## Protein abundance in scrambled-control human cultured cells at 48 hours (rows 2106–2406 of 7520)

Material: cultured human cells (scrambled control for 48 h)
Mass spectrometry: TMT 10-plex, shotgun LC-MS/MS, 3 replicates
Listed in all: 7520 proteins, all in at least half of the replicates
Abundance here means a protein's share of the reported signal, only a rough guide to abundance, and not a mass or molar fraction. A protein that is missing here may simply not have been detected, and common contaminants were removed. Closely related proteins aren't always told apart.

| Gene | Share (ppm) |
| --- | --- |
| SSR3 | 53 |
| FUT8 | 53 |
| NECAP2 | 53 |
| RRAS | 53 |
| TCEA1 | 53 |
| GSTK1 | 53 |
| MYDGF | 53 |
| PTPA | 52 |
| NOP16 | 52 |
| CUL5 | 52 |
| PPM1B | 52 |
| GPRC5A | 52 |
| TNIK | 52 |
| EMC7 | 52 |
| NOP14 | 52 |
| MCMBP | 52 |
| MGST1 | 52 |
| NCOR2 | 52 |
| RRP15 | 52 |
| SCYL1 | 52 |
| FAU | 52 |
| MTOR | 52 |
| SMTN | 52 |
| MIA2 | 52 |
| ARHGEF7 | 52 |
| OSBPL9 | 52 |
| ARL6IP1 | 52 |
| MAP4K5 | 51 |
| TIMM50 | 51 |
| CSNK1D | 51 |
| GRWD1 | 51 |
| DHPS | 51 |
| GNL3L | 51 |
| THOC1 | 51 |
| ITPRID2 | 51 |
| TRIO | 51 |
| PAFAH1B2 | 51 |
| VAMP7 | 51 |
| SPINT2 | 51 |
| SNX5 | 51 |
| CC2D1A | 51 |
| SH3GLB1 | 51 |
| PIPSL | 51 |
| HRAS | 51 |
| NAV3 | 51 |
| BDH1 | 51 |
| SEC62 | 51 |
| CLIP2 | 51 |
| PUM1 | 51 |
| RCN2 | 51 |
| NUP85 | 51 |
| NHP2 | 51 |
| DAP3 | 51 |
| PEA15 | 51 |
| OSTF1 | 50 |
| PPWD1 | 50 |
| SYNE2 | 50 |
| GOLGA2 | 50 |
| PPP4C | 50 |
| PGP | 50 |
| POLDIP3 | 50 |
| GTF2H1 | 50 |
| ME2 | 50 |
| CLCN3 | 50 |
| CALB2 | 50 |
| ESAM | 50 |
| CRK | 50 |
| FAM91A1 | 50 |
| ABI1 | 50 |
| AFG2A | 50 |
| NEK6 | 50 |
| CBFB | 50 |
| CALD1 | 50 |
| CIRBP | 49 |
| PMPCA | 49 |
| PFDN4 | 49 |
| RAB6D | 49 |
| PTTG1IP | 49 |
| ESF1 | 49 |
| TNIP1 | 49 |
| QSOX2 | 49 |
| NOP53 | 49 |
| WDR11 | 49 |
| BUD31 | 49 |
| THOC3 | 49 |
| PRKCI | 49 |
| CSNK2A2 | 49 |
| ATP6V0A1 | 49 |
| EXOC2 | 49 |
| NHERF2 | 49 |
| NOL6 | 49 |
| LSG1 | 49 |
| PPP4R3A | 49 |
| ELAC2 | 49 |
| YKT6 | 49 |
| PSMD10 | 49 |
| MAD1L1 | 49 |
| ARMCX1 | 49 |
| NAA16 | 49 |
| CAMK2G | 49 |
| FAF1 | 49 |
| TBC1D2 | 49 |
| PANK4 | 49 |
| RSF1 | 48 |
| OGT | 48 |
| NUP37 | 48 |
| ETHE1 | 48 |
| GORASP2 | 48 |
| LYPLA1 | 48 |
| DHRS7B | 48 |
| VAC14 | 48 |
| SUMO1 | 48 |
| MRPL9 | 48 |
| OTULIN | 48 |
| FIP1L1 | 48 |
| SMAP | 48 |
| PSPH | 48 |
| PHF6 | 48 |
| PHF5A | 48 |
| SEPHS1 | 48 |
| NDUFA4 | 48 |
| CA13 | 48 |
| CEMIP2 | 48 |
| CLPP | 48 |
| CHP1 | 48 |
| NMI | 48 |
| RPL7L1 | 48 |
| ABHD10 | 48 |
| AXL | 48 |
| ZC3H14 | 48 |
| UBASH3B | 47 |
| DIAPH3 | 47 |
| PMVK | 47 |
| OXA1L | 47 |
| PPFIA1 | 47 |
| ZNF326 | 47 |
| PI4K2A | 47 |
| SLC44A2 | 47 |
| PARD3 | 47 |
| RAB22A | 47 |
| PALS2 | 47 |
| CD47 | 47 |
| CHMP2A | 47 |
| ARHGAP12 | 47 |
| ARFGAP1 | 47 |
| TBCE | 47 |
| TRAPPC8 | 47 |
| KIF3B | 47 |
| IDH3B | 47 |
| SGTA | 47 |
| AP3M2 | 47 |
| EXOSC8 | 47 |
| ZC3H18 | 47 |
| NCSTN | 47 |
| CASP4 | 47 |
| USP39 | 47 |
| PMM2 | 47 |
| AKAP13 | 47 |
| ITCH | 47 |
| MYG1 | 46 |
| PPP3CB | 46 |
| MGST3 | 46 |
| QSOX1 | 46 |
| EMC8 | 46 |
| ANTXR2 | 46 |
| DOCK4 | 46 |
| POLR1E | 46 |
| DDI2 | 46 |
| JAG1 | 46 |
| GMPR | 46 |
| MAPKAPK2 | 46 |
| CLPTM1 | 46 |
| TST | 46 |
| CELF2 | 46 |
| TRNT1 | 46 |
| TAOK3 | 46 |
| CSNK1E | 46 |
| PTGR1 | 46 |
| MTA1 | 46 |
| HTT | 46 |
| AURKA | 46 |
| MYCBP2 | 46 |
| MRPL35 | 46 |
| ELP1 | 46 |
| ECHDC1 | 46 |
| CPS1 | 46 |
| ILKAP | 46 |
| DERL1 | 46 |
| NUMB | 46 |
| TMEM106B | 46 |
| MRPL2 | 45 |
| CROCC | 45 |
| NAXE | 45 |
| STUB1 | 45 |
| GCDH | 45 |
| FMNL2 | 45 |
| CDV3 | 45 |
| STAG2 | 45 |
| ERGIC3 | 45 |
| RFC1 | 45 |
| HK3 | 45 |
| ARHGAP17 | 45 |
| UBE2D2 | 45 |
| VAMP2 | 45 |
| MYO1E | 45 |
| ZW10 | 45 |
| PHLDB2 | 45 |
| EHBP1L1 | 45 |
| MRPS26 | 45 |
| SURF6 | 45 |
| LPXN | 45 |
| HMGCL | 45 |
| PIN4 | 45 |
| SARS2 | 45 |
| RHOQ | 45 |
| DNPEP | 45 |
| NRAS | 45 |
| ARFIP2 | 45 |
| KIF2C | 45 |
| IL18 | 45 |
| TTC27 | 44 |
| EXOSC9 | 44 |
| CLEC16A | 44 |
| USP47 | 44 |
| TMA16 | 44 |
| SPRY2 | 44 |
| CAMSAP1 | 44 |
| YIPF3 | 44 |
| SERINC1 | 44 |
| ECD | 44 |
| ZYX | 44 |
| PPT1 | 44 |
| RFC2 | 44 |
| LSM4 | 44 |
| ICAM1 | 44 |
| SURF4 | 44 |
| SNX12 | 44 |
| GAR1 | 44 |
| IDH2 | 44 |
| VPS53 | 44 |
| HCCS | 44 |
| PTCD3 | 44 |
| MPST | 44 |
| DRG2 | 44 |
| LSM2 | 44 |
| HOOK3 | 44 |
| UFL1 | 44 |
| RBM26 | 44 |
| SEH1L | 44 |
| ANP32E | 44 |
| ARAF | 44 |
| BTAF1 | 44 |
| RPF2 | 44 |
| BTF3L4 | 44 |
| ACAA1 | 44 |
| TIMP2 | 43 |
| DNAJA3 | 43 |
| RBM22 | 43 |
| UBXN1 | 43 |
| HLA-H | 43 |
| PACS1 | 43 |
| VPS4A | 43 |
| PSMB8 | 43 |
| CASK | 43 |
| TYMS | 43 |
| BAIAP2 | 43 |
| RBM12B | 43 |
| MAVS | 43 |
| ARF6 | 43 |
| LPP | 43 |
| YY1 | 43 |
| NIFK | 43 |
| TRIM26 | 43 |
| GCLM | 43 |
| GOLPH3 | 43 |
| JPT1 | 43 |
| RFTN1 | 42 |
| CCDC25 | 42 |
| ANKRD17 | 42 |
| EXOSC7 | 42 |
| SERINC3 | 42 |
| AMPH | 42 |
| ASCC3 | 42 |
| PDHX | 42 |
| RWDD1 | 42 |
| PYCR1 | 42 |
| EXOSC2 | 42 |
| ATG3 | 42 |
| NES | 42 |
| IDI1 | 42 |
| IKBKG | 42 |
| CNOT2 | 42 |
| ARHGAP35 | 42 |
| SPCS3 | 42 |
| FAM162A | 42 |
| BCAP29 | 42 |
| RAB21 | 42 |
| POLR1G | 42 |
| CALCOCO1 | 42 |
| TP53BP1 | 41 |
| UCHL5 | 41 |